Title: Late endosome fraction isolated from human ARPE-19 retinal pigment epithelial cells [1-239 of 2395]

Late endosomes are maturing compartments that carry cargo toward lysosomes for degradation and, as multivesicular bodies, can also release their internal vesicles as exosomes. They were isolated from unmodified control cells of the human retinal pigment epithelial line ARPE-19. The study examines how endosomal maturation shapes degradation and vesicle release.

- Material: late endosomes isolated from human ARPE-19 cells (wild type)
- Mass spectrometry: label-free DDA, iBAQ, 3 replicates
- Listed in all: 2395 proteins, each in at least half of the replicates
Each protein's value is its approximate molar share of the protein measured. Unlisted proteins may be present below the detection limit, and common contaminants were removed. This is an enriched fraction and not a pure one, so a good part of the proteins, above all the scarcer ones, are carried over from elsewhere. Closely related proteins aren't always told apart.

{"gene_name": "ANXA2/ANXA2P2", "name": "Annexin A2", "amount (ppm)": 34000}
{"gene_name": "ACTG1", "name": "Actin, cytoplasmic 2", "amount (ppm)": 24000}
{"gene_name": "GNG12", "name": "Guanine nucleotide-binding protein G(I)/G(S)/G(O) subunit gamma-12", "amount (ppm)": 24000}
{"gene_name": "CD59", "name": "CD59 glycoprotein", "amount (ppm)": 20000}
{"gene_name": "LAMP1", "name": "Lysosome-associated membrane glycoprotein 1", "amount (ppm)": 14000}
{"gene_name": "CD63", "name": "CD63 antigen", "amount (ppm)": 13000}
{"gene_name": "CD151", "name": "CD151 antigen", "amount (ppm)": 12000}
{"gene_name": "UBB", "name": "Ubiquitin B", "amount (ppm)": 12000}
{"gene_name": "CALR", "name": "Calreticulin", "amount (ppm)": 12000}
{"gene_name": "RAB1A", "name": "Ras-related protein Rab-1A", "amount (ppm)": 10000}
{"gene_name": "SLC2A1", "name": "Solute carrier family 2, facilitated glucose transporter member 1", "amount (ppm)": 10000}
{"gene_name": "RAB7A", "name": "Ras-related protein Rab-7a", "amount (ppm)": 9800}
{"gene_name": "VAMP3", "name": "Vesicle-associated membrane protein 3", "amount (ppm)": 9500}
{"gene_name": "CTSD", "name": "Cathepsin D", "amount (ppm)": 9100}
{"gene_name": "BSG", "name": "Basigin", "amount (ppm)": 8500}
{"gene_name": "RAB6A", "name": "Ras-related protein Rab-6A", "amount (ppm)": 7400}
{"gene_name": "SCARB2", "name": "Lysosome membrane protein 2", "amount (ppm)": 7300}
{"gene_name": "ARL8B", "name": "ADP-ribosylation factor-like protein 8B", "amount (ppm)": 6500}
{"gene_name": "GPNMB", "name": "Transmembrane glycoprotein NMB", "amount (ppm)": 6400}
{"gene_name": "BCAP31", "name": "B-cell receptor-associated protein 31", "amount (ppm)": 6300}
{"gene_name": "PSAP", "name": "Prosaposin", "amount (ppm)": 6300}
{"gene_name": "ITGB1", "name": "Integrin beta-1", "amount (ppm)": 6200}
{"gene_name": "GNB1", "name": "Guanine nucleotide-binding protein G(I)/G(S)/G(T) subunit beta-1", "amount (ppm)": 6100}
{"gene_name": "ALDOA", "name": "Fructose-bisphosphate aldolase A", "amount (ppm)": 6100}
{"gene_name": "TMED10", "name": "Transmembrane emp24 domain-containing protein 10", "amount (ppm)": 5800}
{"gene_name": "RAB10", "name": "Ras-related protein Rab-10", "amount (ppm)": 5700}
{"gene_name": "RHOA", "name": "Transforming protein RhoA", "amount (ppm)": 5600}
{"gene_name": "RAC1", "name": "Ras-related C3 botulinum toxin substrate 1", "amount (ppm)": 5600}
{"gene_name": "P4HB", "name": "Protein disulfide-isomerase", "amount (ppm)": 5500}
{"gene_name": "GBA1", "name": "Lysosomal acid glucosylceramidase", "amount (ppm)": 5400}
{"gene_name": "RAP1B/RAP1BL", "name": "Ras-related protein Rap-1b", "amount (ppm)": 5300}
{"gene_name": "PKM", "name": "Pyruvate kinase PKM", "amount (ppm)": 5200}
{"gene_name": "LAMP2", "name": "Lysosome-associated membrane glycoprotein 2", "amount (ppm)": 5200}
{"gene_name": "CDC42", "name": "Cell division control protein 42 homolog", "amount (ppm)": 5100}
{"gene_name": "RAB11B", "name": "Ras-related protein Rab-11B", "amount (ppm)": 5000}
{"gene_name": "GNAI2", "name": "Guanine nucleotide-binding protein G(i) subunit alpha-2", "amount (ppm)": 4900}
{"gene_name": "HSPA5", "name": "Endoplasmic reticulum chaperone BiP", "amount (ppm)": 4800}
{"gene_name": "ITGA3", "name": "Integrin alpha-3", "amount (ppm)": 4800}
{"gene_name": "VAPA", "name": "Vesicle-associated membrane protein-associated protein A", "amount (ppm)": 4700}
{"gene_name": "HSP90B1", "name": "Endoplasmin", "amount (ppm)": 4700}
{"gene_name": "SLC16A3", "name": "Monocarboxylate transporter 4", "amount (ppm)": 4500}
{"gene_name": "PPIB", "name": "Peptidyl-prolyl cis-trans isomerase B", "amount (ppm)": 4400}
{"gene_name": "TMED2", "name": "Transmembrane emp24 domain-containing protein 2", "amount (ppm)": 4400}
{"gene_name": "CANX", "name": "Calnexin", "amount (ppm)": 4400}
{"gene_name": "PRKCSH", "name": "Glucosidase 2 subunit beta", "amount (ppm)": 4300}
{"gene_name": "PGRMC2", "name": "Membrane-associated progesterone receptor component 2", "amount (ppm)": 4300}
{"gene_name": "RALA", "name": "Ras-related protein Ral-A", "amount (ppm)": 4300}
{"gene_name": "HSD17B2", "name": "17-beta-hydroxysteroid dehydrogenase type 2", "amount (ppm)": 4300}
{"gene_name": "RAB32", "name": "Ras-related protein Rab-32", "amount (ppm)": 4100}
{"gene_name": "TFRC", "name": "Transferrin receptor protein 1", "amount (ppm)": 4000}
{"gene_name": "PLP2", "name": "Proteolipid protein 2", "amount (ppm)": 3900}
{"gene_name": "ARL6IP5", "name": "PRA1 family protein 3", "amount (ppm)": 3900}
{"gene_name": "REEP5", "name": "Receptor expression-enhancing protein 5", "amount (ppm)": 3800}
{"gene_name": "RAB5C", "name": "Ras-related protein Rab-5C", "amount (ppm)": 3700}
{"gene_name": "ATP1A1", "name": "Sodium/potassium-transporting ATPase subunit alpha-1", "amount (ppm)": 3700}
{"gene_name": "CALM2", "name": "EF-hand calcium-binding domain-containing protein 11", "amount (ppm)": 3700}
{"gene_name": "SEC22B", "name": "Vesicle-trafficking protein SEC22b", "amount (ppm)": 3600}
{"gene_name": "SCAMP3", "name": "Secretory carrier-associated membrane protein 3", "amount (ppm)": 3500}
{"gene_name": "TSPAN10", "name": "Tetraspanin-10", "amount (ppm)": 3500}
{"gene_name": "PTTG1IP", "name": "Pituitary tumor-transforming gene 1 protein-interacting protein", "amount (ppm)": 3400}
{"gene_name": "TM9SF2", "name": "Transmembrane 9 superfamily member 2", "amount (ppm)": 3400}
{"gene_name": "SLC3A2", "name": "Amino acid transporter heavy chain SLC3A2", "amount (ppm)": 3300}
{"gene_name": "PGRMC1", "name": "Membrane-associated progesterone receptor component 1", "amount (ppm)": 3300}
{"gene_name": "ATP6V0D1", "name": "V-type proton ATPase subunit d 1", "amount (ppm)": 3200}
{"gene_name": "RAB2A", "name": "Ras-related protein Rab-2A", "amount (ppm)": 3200}
{"gene_name": "STX7", "name": "Syntaxin-7", "amount (ppm)": 3200}
{"gene_name": "LGALS3", "name": "Galectin-3", "amount (ppm)": 3200}
{"gene_name": "RRAS2", "name": "Ras-related protein R-Ras2", "amount (ppm)": 3100}
{"gene_name": "CD9", "name": "CD9 antigen", "amount (ppm)": 3100}
{"gene_name": "RAB14", "name": "Ras-related protein Rab-14", "amount (ppm)": 3100}
{"gene_name": "CALU", "name": "Calumenin", "amount (ppm)": 3000}
{"gene_name": "PI4K2A", "name": "Phosphatidylinositol 4-kinase type 2-alpha", "amount (ppm)": 2900}
{"gene_name": "SYNGR2", "name": "Synaptogyrin-2", "amount (ppm)": 2900}
{"gene_name": "SLC35F6", "name": "Solute carrier family 35 member F6", "amount (ppm)": 2800}
{"gene_name": "ATP6V1E1", "name": "V-type proton ATPase subunit E 1", "amount (ppm)": 2800}
{"gene_name": "GPR143", "name": "G-protein coupled receptor 143", "amount (ppm)": 2800}
{"gene_name": "DHCR7", "name": "7-dehydrocholesterol reductase", "amount (ppm)": 2700}
{"gene_name": "EDIL3", "name": "EGF-like repeat and discoidin I-like domain-containing protein 3", "amount (ppm)": 2700}
{"gene_name": "ATP6V1A", "name": "V-type proton ATPase catalytic subunit A", "amount (ppm)": 2600}
{"gene_name": "GPRC5A", "name": "Retinoic acid-induced protein 3", "amount (ppm)": 2600}
{"gene_name": "FAM3C", "name": "Protein FAM3C", "amount (ppm)": 2600}
{"gene_name": "GAPDH", "name": "Glyceraldehyde-3-phosphate dehydrogenase", "amount (ppm)": 2500}
{"gene_name": "NUCB1", "name": "Nucleobindin-1", "amount (ppm)": 2500}
{"gene_name": "CRYAB", "name": "Alpha-crystallin B chain", "amount (ppm)": 2400}
{"gene_name": "CTNNA1", "name": "Catenin alpha-1", "amount (ppm)": 2400}
{"gene_name": "M6PR", "name": "Cation-dependent mannose-6-phosphate receptor", "amount (ppm)": 2400}
{"gene_name": "RTN4", "name": "Reticulon-4", "amount (ppm)": 2400}
{"gene_name": "CYSTM1", "name": "Cysteine-rich and transmembrane domain-containing protein 1", "amount (ppm)": 2400}
{"gene_name": "RCN1", "name": "Reticulocalbin-1", "amount (ppm)": 2400}
{"gene_name": "SPCS2", "name": "Signal peptidase complex subunit 2", "amount (ppm)": 2300}
{"gene_name": "TMED7", "name": "Transmembrane emp24 domain-containing protein 7", "amount (ppm)": 2300}
{"gene_name": "B2M", "name": "Beta-2-microglobulin", "amount (ppm)": 2300}
{"gene_name": "GANAB", "name": "Neutral alpha-glucosidase AB", "amount (ppm)": 2300}
{"gene_name": "RAB1B/RAB1C", "name": "Ras-related protein Rab-1B", "amount (ppm)": 2200}
{"gene_name": "PTGIS", "name": "Prostacyclin synthase", "amount (ppm)": 2200}
{"gene_name": "VDAC2", "name": "Non-selective voltage-gated ion channel VDAC2", "amount (ppm)": 2100}
{"gene_name": "MPDU1", "name": "Mannose-P-dolichol utilization defect 1 protein", "amount (ppm)": 2100}
{"gene_name": "CD47", "name": "Leukocyte surface antigen CD47", "amount (ppm)": 2100}
{"gene_name": "ATP6V1B2", "name": "V-type proton ATPase subunit B, brain isoform", "amount (ppm)": 2100}
{"gene_name": "NPC1", "name": "NPC intracellular cholesterol transporter 1", "amount (ppm)": 2100}
{"gene_name": "HSD17B12", "name": "Very-long-chain 3-oxoacyl-CoA reductase", "amount (ppm)": 2100}
{"gene_name": "CD99", "name": "CD99 antigen", "amount (ppm)": 2100}
{"gene_name": "KDELR1/KDELR2", "name": "ER lumen protein-retaining receptor 1", "amount (ppm)": 2100}
{"gene_name": "MSN", "name": "Moesin", "amount (ppm)": 2100}
{"gene_name": "TSPAN13", "name": "Tetraspanin-13", "amount (ppm)": 2100}
{"gene_name": "TMED9", "name": "Transmembrane emp24 domain-containing protein 9", "amount (ppm)": 2000}
{"gene_name": "DPM3", "name": "Dolichol-phosphate mannosyltransferase subunit 3", "amount (ppm)": 2000}
{"gene_name": "CYB5R3", "name": "NADH-cytochrome b5 reductase 3", "amount (ppm)": 2000}
{"gene_name": "LAMTOR1", "name": "Ragulator complex protein LAMTOR1", "amount (ppm)": 2000}
{"gene_name": "ATP1B1", "name": "Sodium/potassium-transporting ATPase subunit beta-1", "amount (ppm)": 1900}
{"gene_name": "RPL18", "name": "Large ribosomal subunit protein eL18", "amount (ppm)": 1900}
{"gene_name": "TSPAN6", "name": "Tetraspanin-6", "amount (ppm)": 1900}
{"gene_name": "PDIA3", "name": "Protein disulfide-isomerase A3", "amount (ppm)": 1900}
{"gene_name": "BASP1", "name": "Brain acid soluble protein 1", "amount (ppm)": 1900}
{"gene_name": "NUCB2", "name": "Nucleobindin-2", "amount (ppm)": 1900}
{"gene_name": "RPL35", "name": "Large ribosomal subunit protein uL29", "amount (ppm)": 1900}
{"gene_name": "LMAN1", "name": "Protein ERGIC-53", "amount (ppm)": 1900}
{"gene_name": "LAMTOR4", "name": "Ragulator complex protein LAMTOR4", "amount (ppm)": 1900}
{"gene_name": "LPCAT2", "name": "Lysophosphatidylcholine acyltransferase 2", "amount (ppm)": 1800}
{"gene_name": "RAB8A", "name": "Ras-related protein Rab-8A", "amount (ppm)": 1800}
{"gene_name": "TMEM205", "name": "Transmembrane protein 205", "amount (ppm)": 1800}
{"gene_name": "SCAMP1", "name": "Secretory carrier-associated membrane protein 1", "amount (ppm)": 1800}
{"gene_name": "PDIA6", "name": "Protein disulfide-isomerase A6", "amount (ppm)": 1700}
{"gene_name": "GLG1", "name": "Golgi apparatus protein 1", "amount (ppm)": 1700}
{"gene_name": "RAB21", "name": "Ras-related protein Rab-21", "amount (ppm)": 1700}
{"gene_name": "LMAN2", "name": "Vesicular integral-membrane protein VIP36", "amount (ppm)": 1700}
{"gene_name": "TMEM109", "name": "Voltage-gated monoatomic cation channel TMEM109", "amount (ppm)": 1700}
{"gene_name": "HLA-A", "name": "HLA class I histocompatibility antigen, A alpha chain", "amount (ppm)": 1600}
{"gene_name": "LITAF", "name": "Lipopolysaccharide-induced tumor necrosis factor-alpha factor", "amount (ppm)": 1600}
{"gene_name": "SLC7A5", "name": "Large neutral amino acids transporter small subunit 1", "amount (ppm)": 1600}
{"gene_name": "DNAJC5", "name": "DnaJ homolog subfamily C member 5", "amount (ppm)": 1600}
{"gene_name": "CNP", "name": "2',3'-cyclic-nucleotide 3'-phosphodiesterase", "amount (ppm)": 1600}
{"gene_name": "RPL19", "name": "Large ribosomal subunit protein eL19", "amount (ppm)": 1600}
{"gene_name": "SCAMP2", "name": "Secretory carrier-associated membrane protein 2", "amount (ppm)": 1600}
{"gene_name": "TKT", "name": "Transketolase", "amount (ppm)": 1500}
{"gene_name": "ERGIC3", "name": "Endoplasmic reticulum-Golgi intermediate compartment protein 3", "amount (ppm)": 1500}
{"gene_name": "TM9SF3", "name": "Transmembrane 9 superfamily member 3", "amount (ppm)": 1500}
{"gene_name": "S100A10", "name": "Protein S100-A10", "amount (ppm)": 1500}
{"gene_name": "CTNNB1", "name": "Catenin beta-1", "amount (ppm)": 1500}
{"gene_name": "RPL31", "name": "Large ribosomal subunit protein eL31", "amount (ppm)": 1500}
{"gene_name": "RPL6", "name": "Large ribosomal subunit protein eL6", "amount (ppm)": 1500}
{"gene_name": "RPL28", "name": "Large ribosomal subunit protein eL28", "amount (ppm)": 1500}
{"gene_name": "SERPINH1", "name": "Serpin H1", "amount (ppm)": 1500}
{"gene_name": "MYOF", "name": "Myoferlin", "amount (ppm)": 1400}
{"gene_name": "RPL26", "name": "Large ribosomal subunit protein uL24", "amount (ppm)": 1400}
{"gene_name": "PTGES", "name": "Prostaglandin E synthase", "amount (ppm)": 1400}
{"gene_name": "GNB2", "name": "Guanine nucleotide-binding protein G(I)/G(S)/G(T) subunit beta-2", "amount (ppm)": 1400}
{"gene_name": "GNAI3", "name": "Guanine nucleotide-binding protein G(i) subunit alpha-3", "amount (ppm)": 1400}
{"gene_name": "RAB8B", "name": "Ras-related protein Rab-8B", "amount (ppm)": 1400}
{"gene_name": "ATP6V0C", "name": "V-type proton ATPase 16 kDa proteolipid subunit c", "amount (ppm)": 1400}
{"gene_name": "RPN1", "name": "Dolichyl-diphosphooligosaccharide--protein glycosyltransferase subunit 1", "amount (ppm)": 1300}
{"gene_name": "CYBRD1", "name": "Plasma membrane ascorbate-dependent reductase CYBRD1", "amount (ppm)": 1300}
{"gene_name": "RHOG", "name": "Rho-related GTP-binding protein RhoG", "amount (ppm)": 1300}
{"gene_name": "RPL37A", "name": "Large ribosomal subunit protein eL43", "amount (ppm)": 1300}
{"gene_name": "TSPAN3", "name": "Tetraspanin-3", "amount (ppm)": 1300}
{"gene_name": "VIM", "name": "Vimentin", "amount (ppm)": 1300}
{"gene_name": "CYB5A", "name": "Cytochrome b5", "amount (ppm)": 1300}
{"gene_name": "VKORC1", "name": "Vitamin K epoxide reductase complex subunit 1", "amount (ppm)": 1300}
{"gene_name": "RPL36AL", "name": "Ribosomal protein eL42-like", "amount (ppm)": 1300}
{"gene_name": "ARL6IP1", "name": "ADP-ribosylation factor-like protein 6-interacting protein 1", "amount (ppm)": 1300}
{"gene_name": "TXNDC5", "name": "Thioredoxin domain-containing protein 5", "amount (ppm)": 1300}
{"gene_name": "ATL3", "name": "Atlastin-3", "amount (ppm)": 1300}
{"gene_name": "PLXDC2", "name": "Plexin domain-containing protein 2", "amount (ppm)": 1300}
{"gene_name": "WDFY1", "name": "WD repeat and FYVE domain-containing protein 1", "amount (ppm)": 1300}
{"gene_name": "GNAI1", "name": "Guanine nucleotide-binding protein G(i) subunit alpha-1", "amount (ppm)": 1300}
{"gene_name": "SPRYD7", "name": "SPRY domain-containing protein 7", "amount (ppm)": 1300}
{"gene_name": "HSPA8", "name": "Heat shock cognate 71 kDa protein", "amount (ppm)": 1300}
{"gene_name": "ACTC1/ACTG2/ACTA1/…", "name": "Actin, alpha cardiac muscle 1", "amount (ppm)": 1300}
{"gene_name": "FLOT1", "name": "Flotillin-1", "amount (ppm)": 1200}
{"gene_name": "SCAMP4", "name": "Secretory carrier-associated membrane protein 4", "amount (ppm)": 1200}
{"gene_name": "GPI", "name": "Glucose-6-phosphate isomerase", "amount (ppm)": 1200}
{"gene_name": "IFITM3/IFITM1/IFITM2", "name": "Interferon-induced transmembrane protein 3", "amount (ppm)": 1200}
{"gene_name": "RPL35A", "name": "Large ribosomal subunit protein eL33", "amount (ppm)": 1200}
{"gene_name": "VAT1", "name": "Synaptic vesicle membrane protein VAT-1 homolog", "amount (ppm)": 1200}
{"gene_name": "MYO1C", "name": "Unconventional myosin-Ic", "amount (ppm)": 1200}
{"gene_name": "GALNT2", "name": "Polypeptide N-acetylgalactosaminyltransferase 2", "amount (ppm)": 1200}
{"gene_name": "VTI1B", "name": "Vesicle transport through interaction with t-SNAREs homolog 1B", "amount (ppm)": 1200}
{"gene_name": "TMEM47", "name": "Transmembrane protein 47", "amount (ppm)": 1200}
{"gene_name": "CD44", "name": "CD44 antigen", "amount (ppm)": 1200}
{"gene_name": "CAV1", "name": "Caveolin-1", "amount (ppm)": 1200}
{"gene_name": "TMEM192", "name": "Transmembrane protein 192", "amount (ppm)": 1200}
{"gene_name": "EZR", "name": "Ezrin", "amount (ppm)": 1200}
{"gene_name": "MAL2", "name": "Protein MAL2", "amount (ppm)": 1200}
{"gene_name": "FLOT2", "name": "Flotillin-2", "amount (ppm)": 1200}
{"gene_name": "PCYOX1", "name": "Prenylcysteine oxidase 1", "amount (ppm)": 1200}
{"gene_name": "ATP6V0A1", "name": "V-type proton ATPase 116 kDa subunit a 1", "amount (ppm)": 1200}
{"gene_name": "S100A6", "name": "Protein S100-A6", "amount (ppm)": 1200}
{"gene_name": "RPL13", "name": "Large ribosomal subunit protein eL13", "amount (ppm)": 1200}
{"gene_name": "VAPB", "name": "Vesicle-associated membrane protein-associated protein B/C", "amount (ppm)": 1100}
{"gene_name": "VDAC1", "name": "Non-selective voltage-gated ion channel VDAC1", "amount (ppm)": 1100}
{"gene_name": "RPL7", "name": "Large ribosomal subunit protein uL30", "amount (ppm)": 1100}
{"gene_name": "SSR4", "name": "Translocon-associated protein subunit delta", "amount (ppm)": 1100}
{"gene_name": "TMEM179B", "name": "Transmembrane protein 179B", "amount (ppm)": 1100}
{"gene_name": "SPCS1", "name": "Signal peptidase complex subunit 1", "amount (ppm)": 1100}
{"gene_name": "ITGAV", "name": "Integrin alpha-V", "amount (ppm)": 1100}
{"gene_name": "SDF4", "name": "45 kDa calcium-binding protein", "amount (ppm)": 1100}
{"gene_name": "TECR", "name": "Very-long-chain enoyl-CoA reductase", "amount (ppm)": 1100}
{"gene_name": "ATP2A2", "name": "Sarcoplasmic/endoplasmic reticulum calcium ATPase 2", "amount (ppm)": 1100}
{"gene_name": "RPL34", "name": "Large ribosomal subunit protein eL34", "amount (ppm)": 1100}
{"gene_name": "APMAP", "name": "Adipocyte plasma membrane-associated protein", "amount (ppm)": 1100}
{"gene_name": "ATP6V1C1", "name": "V-type proton ATPase subunit C 1", "amount (ppm)": 1100}
{"gene_name": "EPHX1", "name": "Epoxide hydrolase 1", "amount (ppm)": 1100}
{"gene_name": "YWHAZ", "name": "14-3-3 protein zeta/delta", "amount (ppm)": 1100}
{"gene_name": "MGST1", "name": "Microsomal glutathione S-transferase 1", "amount (ppm)": 1100}
{"gene_name": "ZMPSTE24", "name": "CAAX prenyl protease 1 homolog", "amount (ppm)": 1100}
{"gene_name": "SPCS3", "name": "Signal peptidase complex subunit 3", "amount (ppm)": 1100}
{"gene_name": "TMEM165", "name": "Putative divalent cation/proton antiporter TMEM165", "amount (ppm)": 1100}
{"gene_name": "SLC39A1", "name": "Zinc transporter ZIP1", "amount (ppm)": 1100}
{"gene_name": "SLC16A1", "name": "Monocarboxylate transporter 1", "amount (ppm)": 1100}
{"gene_name": "GNAQ", "name": "Guanine nucleotide-binding protein G(q) subunit alpha", "amount (ppm)": 1000}
{"gene_name": "RPL30", "name": "Large ribosomal subunit protein eL30", "amount (ppm)": 1000}
{"gene_name": "SEC62", "name": "Translocation protein SEC62", "amount (ppm)": 1000}
{"gene_name": "AP2M1", "name": "AP-2 complex subunit mu", "amount (ppm)": 1000}
{"gene_name": "SLC35B2", "name": "Adenosine 3'-phospho 5'-phosphosulfate transporter 1", "amount (ppm)": 1000}
{"gene_name": "RPL7A", "name": "Large ribosomal subunit protein eL8", "amount (ppm)": 1000}
{"gene_name": "TMED1", "name": "Transmembrane emp24 domain-containing protein 1", "amount (ppm)": 1000}
{"gene_name": "SLC25A3", "name": "Solute carrier family 25 member 3", "amount (ppm)": 1000}
{"gene_name": "STX3", "name": "Syntaxin-3", "amount (ppm)": 1000}
{"gene_name": "CLCN7", "name": "H(+)/Cl(-) exchange transporter 7", "amount (ppm)": 1000}
{"gene_name": "ATP6V1D", "name": "V-type proton ATPase subunit D", "amount (ppm)": 990}
{"gene_name": "RPL4", "name": "Large ribosomal subunit protein uL4", "amount (ppm)": 990}
{"gene_name": "TMED4", "name": "Transmembrane emp24 domain-containing protein 4", "amount (ppm)": 980}
{"gene_name": "RPL8", "name": "Large ribosomal subunit protein uL2", "amount (ppm)": 980}
{"gene_name": "SNX2", "name": "Sorting nexin-2", "amount (ppm)": 980}
{"gene_name": "ATP2B4", "name": "Plasma membrane calcium-transporting ATPase 4", "amount (ppm)": 980}
{"gene_name": "AP2B1", "name": "AP-2 complex subunit beta", "amount (ppm)": 980}
{"gene_name": "ARL8A", "name": "ADP-ribosylation factor-like protein 8A", "amount (ppm)": 970}
{"gene_name": "RPN2", "name": "Dolichyl-diphosphooligosaccharide--protein glycosyltransferase subunit 2", "amount (ppm)": 970}
{"gene_name": "MMP14", "name": "Matrix metalloproteinase-14", "amount (ppm)": 970}
{"gene_name": "LRP1", "name": "Prolow-density lipoprotein receptor-related protein 1", "amount (ppm)": 960}
{"gene_name": "RPL23A", "name": "Large ribosomal subunit protein uL23", "amount (ppm)": 960}
{"gene_name": "RAB9A", "name": "Ras-related protein Rab-9A", "amount (ppm)": 950}
{"gene_name": "ERLIN2", "name": "Erlin-2", "amount (ppm)": 950}
{"gene_name": "RPL10", "name": "Large ribosomal subunit protein uL16", "amount (ppm)": 940}
{"gene_name": "TSPO", "name": "Translocator protein", "amount (ppm)": 940}
{"gene_name": "ZFPL1", "name": "Zinc finger protein-like 1", "amount (ppm)": 940}
{"gene_name": "SEC61B", "name": "Protein transport protein Sec61 subunit beta", "amount (ppm)": 930}
{"gene_name": "TIMP3", "name": "Metalloproteinase inhibitor 3", "amount (ppm)": 920}
{"gene_name": "EHD1", "name": "EH domain-containing protein 1", "amount (ppm)": 920}

Markers of the late endocytic and lysosomal route are prominent, including RAB7A, LAMP1, LAMP2, CD63, SCARB2, ARL8B, cathepsin D, prosaposin and glucosylceramidase. Endoplasmic reticulum proteins such as calreticulin, calnexin, endoplasmin, P4HB and BAP31 are also abundant, indicating that the fraction is an enrichment that carries some ER membrane.